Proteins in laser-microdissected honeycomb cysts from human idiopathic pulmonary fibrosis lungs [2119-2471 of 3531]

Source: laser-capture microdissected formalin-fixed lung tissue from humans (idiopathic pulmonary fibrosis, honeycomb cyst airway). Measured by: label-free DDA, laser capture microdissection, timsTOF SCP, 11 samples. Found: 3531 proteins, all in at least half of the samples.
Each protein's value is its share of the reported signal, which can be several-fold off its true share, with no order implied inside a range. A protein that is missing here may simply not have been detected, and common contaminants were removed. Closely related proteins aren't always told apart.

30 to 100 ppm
ACAA1 (3-ketoacyl-CoA thiolase, peroxisomal); ACY1 (Aminoacylase-1); ADSL (Adenylosuccinate lyase); AGFG1 (Arf-GAP domain and FG repeat-containing protein 1); AGO1 (Protein argonaute-1); AIF1 (Allograft inflammatory factor 1); AIMP2 (Aminoacyl tRNA synthase complex-interacting multifunctional protein 2); AIP (AH receptor-interacting protein); AK7 (Adenylate kinase 7); AKAP8 (A-kinase anchor protein 8); ALG5 (Dolichyl-phosphate beta-glucosyltransferase); ALOXE3 (Hydroperoxide isomerase ALOXE3); ANKFY1 (Rabankyrin-5); ANP32B (Acidic leucine-rich nuclear phosphoprotein 32 family member B); AP1M1 (AP-1 complex subunit mu-1); AP1S1 (AP-1 complex subunit sigma-1A).
AP2S1 (AP-2 complex subunit sigma); ARFIP2 (Arfaptin-2); ARHGEF2 (Rho guanine nucleotide exchange factor 2); ARL1 (ADP-ribosylation factor-like protein 1); ARPP19 (cAMP-regulated phosphoprotein 19); ATG3 (Ubiquitin-like-conjugating enzyme ATG3); ATP9A (Probable phospholipid-transporting ATPase IIA); BAG3 (BAG family molecular chaperone regulator 3); BAZ1B (Tyrosine-protein kinase BAZ1B); BOK (Bcl-2-related ovarian killer protein); BRI3BP (BRI3-binding protein); C9 (Complement component C9); CA3 (Carbonic anhydrase 3); CARS1 (Cysteine--tRNA ligase, cytoplasmic); CBX5 (Chromobox protein homolog 5); CD163 (Scavenger receptor cysteine-rich type 1 protein M130).
CD81 (CD81 antigen); CDV3 (Protein CDV3 homolog); CEP290 (Centrosomal protein of 290 kDa); CFAP157 (Cilia- and flagella-associated protein 157); CFAP161 (Cilia- and flagella-associated protein 161); CFAP298 (Cilia- and flagella-associated protein 298); CHCHD6 (MICOS complex subunit MIC25); CHMP1A (Charged multivesicular body protein 1a); CHMP3 (Charged multivesicular body protein 3); CIBAR2 (CBY1-interacting BAR domain-containing protein 2); CLDN1 (Claudin-1); CLPP (ATP-dependent Clp protease proteolytic subunit, mitochondrial); CNOT1 (CCR4-NOT transcription complex subunit 1); CNOT3 (CCR4-NOT transcription complex subunit 3); COA6 (Cytochrome c oxidase assembly factor 6 homolog); COASY (Bifunctional coenzyme A synthase).
COG5 (Conserved oligomeric Golgi complex subunit 5); COL2A1 (Collagen alpha-1(II) chain); COL6A6 (Collagen alpha-6(VI) chain); COPS8 (COP9 signalosome complex subunit 8); COPZ1 (Coatomer subunit zeta-1); CPD (Carboxypeptidase D); CRACR2A (EF-hand calcium-binding domain-containing protein 4B); CRYL1 (Lambda-crystallin homolog); CSTF3 (Cleavage stimulation factor subunit 3); CTSC (Dipeptidyl peptidase 1); CTSS (Cathepsin S); CUL1 (Cullin-1); CUTA (Protein CutA); CXADR (Coxsackievirus and adenovirus receptor); CYBRD1 (Plasma membrane ascorbate-dependent reductase CYBRD1); CYC1 (Cytochrome c1, heme protein, mitochondrial).
CZIB (CXXC motif containing zinc binding protein); DAZAP1 (DAZ-associated protein 1); DERPC (Decreased expression in renal and prostate cancer protein); DHCR7 (7-dehydrocholesterol reductase); DHRS4 (Dehydrogenase/reductase SDR family member 4); DHX57 (Putative ATP-dependent RNA helicase DHX57); DNAAF5 (Dynein axonemal assembly factor 5); DNAH1 (Dynein axonemal heavy chain 1); DPY30 (Protein dpy-30 homolog); DPYD (Dihydropyrimidine dehydrogenase [NADP(+)]); DPYSL4 (Dihydropyrimidinase-related protein 4); ECI2 (Enoyl-CoA delta isomerase 2); EGFR (Epidermal growth factor receptor); EIF1 (Eukaryotic translation initiation factor 1); ELN (Elastin); ENAH (Protein enabled homolog).
EP400 (E1A-binding protein p400); ERMP1 (Endoplasmic reticulum metallopeptidase 1); EXOC7 (Exocyst complex component 7); F2 (Prothrombin); FAH (Fumarylacetoacetase); FAHD1 (Oxaloacetate tautomerase FAHD1, mitochondrial); FAM107B (Protein FAM107B); FAM136A (Protein FAM136A); FBLN1 (Fibulin-1); FBLN5 (Fibulin-5); FILIP1L (Filamin A-interacting protein 1-like); GALE (UDP-glucose 4-epimerase); GALNT1 (Polypeptide N-acetylgalactosaminyltransferase 1); GALNT6 (Polypeptide N-acetylgalactosaminyltransferase 6); GALT (Galactose-1-phosphate uridylyltransferase); GAS8 (Dynein regulatory complex subunit 4).
GCLM (Glutamate--cysteine ligase regulatory subunit); GDPD3 (Lysophospholipase D GDPD3); GK (Glycerol kinase); GLYR1 (Cytokine-like nuclear factor N-PAC); GNAI1 (Guanine nucleotide-binding protein G(i) subunit alpha-1); GNAQ (Guanine nucleotide-binding protein G(q) subunit alpha); GNL1 (Guanine nucleotide-binding protein-like 1); GNS (N-acetylglucosamine-6-sulfatase); GOLGA2 (Golgin subfamily A member 2); GPRC5A (Retinoic acid-induced protein 3); GPX3 (Glutathione peroxidase 3); GSDMD (Gasdermin-D); GSTT1 (Glutathione S-transferase theta-1); GUSB (Beta-glucuronidase); HIGD1A (HIG1 domain family member 1A, mitochondrial); HLA-DQB1 (HLA class II histocompatibility antigen, DQ beta 1 chain).
HMGN5 (High mobility group nucleosome-binding domain-containing protein 5); HNRNPAB (Heterogeneous nuclear ribonucleoprotein A/B); HNRNPLL (Heterogeneous nuclear ribonucleoprotein L-like); HOOK1 (Protein Hook homolog 1); HSD17B13 (17-beta-hydroxysteroid dehydrogenase 13); HSD17B2 (17-beta-hydroxysteroid dehydrogenase type 2); HSPBP1 (Hsp70-binding protein 1); HTATSF1 (17S U2 SnRNP complex component HTATSF1); IDH3G (Isocitrate dehydrogenase [NAD] subunit gamma, mitochondrial); IGFBP5 (Insulin-like growth factor-binding protein 5); IGHV1-69 (Immunoglobulin heavy variable 1-69); IGLV1-47 (Immunoglobulin lambda variable 1-47); IL36G (Interleukin-36 gamma); IRF9 (Interferon regulatory factor 9); ISYNA1 (Inositol-3-phosphate synthase 1); ITGA2 (Integrin alpha-2).
ITIH1 (Inter-alpha-trypsin inhibitor heavy chain H1); IVL (Involucrin); KLC2 (Kinesin light chain 2); KPNA1 (Importin subunit alpha-5); KPNA6 (Importin subunit alpha-7); LAD1 (Ladinin-1); LAMP2 (Lysosome-associated membrane glycoprotein 2); LAMTOR1 (Ragulator complex protein LAMTOR1); LSM7 (U6 snRNA-associated Sm-like protein LSm7); LUC7L3 (Luc7-like protein 3); MAP6 (Microtubule-associated protein 6); MARK2 (Serine/threonine-protein kinase MARK2); MGP (Matrix Gla protein); MICU2 (Calcium uptake protein 2, mitochondrial); MIPEP (Mitochondrial intermediate peptidase); MMAB (Corrinoid adenosyltransferase MMAB).
MRPL1 (Large ribosomal subunit protein uL1m); MRPS9 (Small ribosomal subunit protein uS9m); MTOR (Serine/threonine-protein kinase mTOR); MUC4 (Mucin-4); NAE1 (NEDD8-activating enzyme E1 regulatory subunit); NAP1L1 (Nucleosome assembly protein 1-like 1); NDUFA12 (NADH dehydrogenase [ubiquinone] 1 alpha subcomplex subunit 12); NDUFA6 (NADH dehydrogenase [ubiquinone] 1 alpha subcomplex subunit 6); NDUFV1 (NADH dehydrogenase [ubiquinone] flavoprotein 1, mitochondrial); NEBL (Nebulette); NEU2 (Sialidase-2); NHLRC2 (NHL repeat-containing protein 2); NKX2-1 (Homeobox protein Nkx-2.1); NOP56 (Nucleolar protein 56); NPTN (Neuroplastin); NT5DC1 (5'-nucleotidase domain-containing protein 1).
NUMB (Protein numb homolog); NUP133 (Nuclear pore complex protein Nup133); NUP155 (Nuclear pore complex protein Nup155); NUP54 (Nucleoporin p54); ODAD2 (Outer dynein arm-docking complex subunit 2); OGFR (Opioid growth factor receptor); OGN (Mimecan); OPLAH (5-oxoprolinase); OXSR1 (Serine/threonine-protein kinase OSR1); PALLD (Palladin); PALMD (Palmdelphin); PAPSS2 (Bifunctional 3'-phosphoadenosine 5'-phosphosulfate synthase 2); PDCD6 (Programmed cell death protein 6); PDIA5 (Protein disulfide-isomerase A5); PDPR (Pyruvate dehydrogenase phosphatase regulatory subunit, mitochondrial); PFAS (Phosphoribosylformylglycinamidine synthase).
PFDN6 (Prefoldin subunit 6); PFKM (ATP-dependent 6-phosphofructokinase, muscle type); PGM3 (Phosphoacetylglucosamine mutase); PHYHD1 (Phytanoyl-CoA dioxygenase domain-containing protein 1); PIH1D1 (PIH1 domain-containing protein 1); PIP4K2A (Phosphatidylinositol 5-phosphate 4-kinase type-2 alpha); PITPNB (Phosphatidylinositol transfer protein beta isoform); POLR2E (DNA-directed RNA polymerases I, II, and III subunit RPABC1); PON2 (Serum paraoxonase/arylesterase 2); PPIL3 (Peptidyl-prolyl cis-trans isomerase-like 3); PRAF2 (PRA1 family protein 2); PRG2 (Bone marrow proteoglycan); PRKAG1 (5'-AMP-activated protein kinase subunit gamma-1); PRKRA (Interferon-inducible double-stranded RNA-dependent protein kinase activator A); PRP4K (Serine/threonine-protein kinase PRP4 homolog); PSMB10 (Proteasome subunit beta type-10).
PSME3 (Proteasome activator complex subunit 3); PTCD3 (Small ribosomal subunit protein mS39); PURB (Transcriptional regulator protein Pur-beta); QPCT (Glutaminyl-peptide cyclotransferase); RABEP2 (Rab GTPase-binding effector protein 2); RABGGTA (Geranylgeranyl transferase type-2 subunit alpha); RABIF (Guanine nucleotide exchange factor MSS4); RBM25 (RNA-binding protein 25); RCC2 (Protein RCC2); RDH11 (Retinol dehydrogenase 11); RHOG (Rho-related GTP-binding protein RhoG); RIBC2 (RIB43A-like with coiled-coils protein 2); ROCK1 (Rho-associated protein kinase 1); RSRC2 (Arginine/serine-rich coiled-coil protein 2); RTN3 (Reticulon-3); SARS2 (Serine--tRNA ligase, mitochondrial).
SAXO4 (Stabilizer of axonemal microtubules 4); SCRIB (Protein scribble homolog); SCRN2 (Secernin-2); SDC4 (Syndecan-4); SEMA4C (Semaphorin-4C); SERPINB9 (Serpin B9); SF3A2 (Splicing factor 3A subunit 2); SF3B4 (Splicing factor 3B subunit 4); SIN3A (Paired amphipathic helix protein Sin3a); SIRT5 (NAD-dependent protein deacylase sirtuin-5, mitochondrial); SLMAP (Sarcolemmal membrane-associated protein); SMARCA2 (SWI/SNF-related matrix-associated actin-dependent regulator of chromatin subfamily A member 2); SNAPIN (SNARE-associated protein Snapin); SNX27 (Sorting nexin-27); SRSF10 (Serine/arginine-rich splicing factor 10); SRSF11 (Serine/arginine-rich splicing factor 11).
STX12 (Syntaxin-12); STXBP1 (Syntaxin-binding protein 1); TBL1XR1 (F-box-like/WD repeat-containing protein TBL1XR1); TC2N (Tandem C2 domains nuclear protein); TCIRG1 (V-type proton ATPase 116 kDa subunit a 3); THYN1 (Thymocyte nuclear protein 1); TMC4 (Voltage-gated chloride channel TMC4); TMEM33 (Transmembrane protein 33); TMTC3 (Protein O-mannosyl-transferase TMTC3); TP53I3 (Quinone oxidoreductase PIG3); TPD52 (Tumor protein D52); TRMT112 (Multifunctional methyltransferase subunit TRM112-like protein); TSG101 (Tumor susceptibility gene 101 protein); TSGA10 (Testis-specific gene 10 protein); TTR (Transthyretin); TUBB3 (Tubulin beta-3 chain).
U2AF2 (Splicing factor U2AF 65 kDa subunit); UBE2I (SUMO-conjugating enzyme UBC9); UBE2L3 (Ubiquitin-conjugating enzyme E2 L3); UBXN11 (UBX domain-containing protein 11); UCHL5 (Ubiquitin carboxyl-terminal hydrolase isozyme L5); UFD1 (Ubiquitin recognition factor in ER-associated degradation protein 1); UGT1A6 (UDP-glucuronosyltransferase 1A6); UNC93B1 (Protein unc-93 homolog B1); UPF2 (Regulator of nonsense transcripts 2); VPS16 (Vacuolar protein sorting-associated protein 16 homolog); VPS18 (Vacuolar protein sorting-associated protein 18 homolog); WARS2 (Tryptophan--tRNA ligase, mitochondrial); WASHC2A (WASH complex subunit 2A); WBP11 (WW domain-binding protein 11); WDR11 (WD repeat-containing protein 11); WDR19 (WD repeat-containing protein 19).
WDR44 (WD repeat-containing protein 44); WFDC2 (WAP four-disulfide core domain protein 2); WNK1 (Serine/threonine-protein kinase WNK1); YAP1 (Transcriptional coactivator YAP1); ZG16B (Pancreatic adenocarcinoma up-regulated factor); ZW10 (Centromere/kinetochore protein zw10 homolog).

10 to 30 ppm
ACOT7 (Cytosolic acyl coenzyme A thioester hydrolase); ACYP1 (Acylphosphatase-1); ADRM1 (Proteasomal ubiquitin receptor ADRM1); AGPS (Alkyldihydroxyacetonephosphate synthase, peroxisomal); ANXA9 (Annexin A9); APOA2 (Apolipoprotein A-II); ARFGEF3 (Brefeldin A-inhibited guanine nucleotide-exchange protein 3); ARHGEF12 (Rho guanine nucleotide exchange factor 12); ATP6V0A1 (V-type proton ATPase 116 kDa subunit a 1); ATP6V1C1 (V-type proton ATPase subunit C 1); ATP6V1F (V-type proton ATPase subunit F); BANF1 (Barrier-to-autointegration factor); BPNT2 (Golgi-resident adenosine 3',5'-bisphosphate 3'-phosphatase); BTF3 (Transcription factor BTF3); CHORDC1 (Cysteine and histidine-rich domain-containing protein 1); CIAPIN1 (Anamorsin); CLUAP1 (Clusterin-associated protein 1); COPS6 (COP9 signalosome complex subunit 6); CYP27A1 (Sterol 26-hydroxylase, mitochondrial); CYTH2 (Cytohesin-2); DDB2 (DNA damage-binding protein 2); DNAI4 (Dynein axonemal intermediate chain 4); DUT (Deoxyuridine 5'-triphosphate nucleotidohydrolase, mitochondrial); EIF2AK2 (Interferon-induced, double-stranded RNA-activated protein kinase); EMC4 (ER membrane protein complex subunit 4); ENTPD1 (Ectonucleoside triphosphate diphosphohydrolase 1); EPM2AIP1 (EPM2A-interacting protein 1).
FHL1 (Four and a half LIM domains protein 1); GNG5 (Guanine nucleotide-binding protein G(I)/G(S)/G(O) subunit gamma-5); H2BC18 (Histone H2B type 2-F); HTRA2 (Serine protease HTRA2, mitochondrial); IGHV3-72 (Immunoglobulin heavy variable 3-72); IPO7 (Importin-7); IRF2BP2 (Interferon regulatory factor 2-binding protein 2); IRGQ (Immunity-related GTPase family Q protein); LMCD1 (LIM and cysteine-rich domains protein 1); LNPEP (Leucyl-cystinyl aminopeptidase); LSM2 (U6 snRNA-associated Sm-like protein LSm2); LSM5 (U6 snRNA-associated Sm-like protein LSm5); MAPK9 (Mitogen-activated protein kinase 9); MFN2 (Mitofusin-2); MGST3 (Glutathione S-transferase 3, mitochondrial); MRPL22 (Large ribosomal subunit protein uL22m); MRPL47 (Large ribosomal subunit protein uL29m); MRPL49 (Large ribosomal subunit protein mL49); MRPS23 (Small ribosomal subunit protein mS23); MRPS6 (Small ribosomal subunit protein bS6m); MSI2 (RNA-binding protein Musashi homolog 2); NAPG (Gamma-soluble NSF attachment protein); NFIB (Nuclear factor 1 B-type); NPHP4 (Nephrocystin-4); NUDT19 (Acyl-coenzyme A diphosphatase NUDT19); NUP85 (Nuclear pore complex protein Nup85); OARD1 (ADP-ribose glycohydrolase OARD1).
OAT (Ornithine aminotransferase, mitochondrial); PARVA (Alpha-parvin); PBLD (Phenazine biosynthesis-like domain-containing protein); PIGT (GPI-anchor transamidase component PIGT); PKN2 (Serine/threonine-protein kinase N2); RAB6B (Ras-related protein Rab-6B); RBM10 (RNA-binding protein 10); RBM17 (Splicing factor 45); RBM22 (Pre-mRNA-splicing factor RBM22); RPS29 (Small ribosomal subunit protein uS14); RPS6KA1 (Ribosomal protein S6 kinase alpha-1); RRAS (Ras-related protein R-Ras); RUFY1 (RUN and FYVE domain-containing protein 1); SAR1B (Small COPII coat GTPase SAR1B); SCAMP1 (Secretory carrier-associated membrane protein 1); SCGN (Secretagogin); SDF4 (45 kDa calcium-binding protein); SEL1L (Protein sel-1 homolog 1); SLC4A4 (Electrogenic sodium bicarbonate cotransporter 1); SMARCE1 (SWI/SNF-related matrix-associated actin-dependent regulator of chromatin subfamily E member 1); SMS (Spermine synthase); STK33 (Serine/threonine-protein kinase 33); STX4 (Syntaxin-4); STXBP3 (Syntaxin-binding protein 3); TAP1 (Antigen peptide transporter 1); TAPBPL (Tapasin-related protein); TM9SF1 (Transmembrane 9 superfamily member 1).
TRIM22 (E3 ubiquitin-protein ligase TRIM22); TRIP10 (Cdc42-interacting protein 4); U2AF1 (Splicing factor U2AF 35 kDa subunit); U2SURP (U2 snRNP-associated SURP motif-containing protein); UBLCP1 (Ubiquitin-like domain-containing CTD phosphatase 1); UBXN4 (UBX domain-containing protein 4); VANGL1 (Vang-like protein 1); VPS52 (Vacuolar protein sorting-associated protein 52 homolog); YIF1A (Protein YIF1A); ZNF638 (Zinc finger protein 638).